== ccg-14 (Clock controlled protein CCG-14), Neurospora crassa ==

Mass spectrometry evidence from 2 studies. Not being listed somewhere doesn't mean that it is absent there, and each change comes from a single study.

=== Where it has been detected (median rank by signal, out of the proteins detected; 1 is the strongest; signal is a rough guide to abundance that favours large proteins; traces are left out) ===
• conidia | rank 210 of 3600 (1 study)
• mycelium | rank 630 of 3600 (1 study)
• cultured cells | rank 1200 of 3600 (1 study)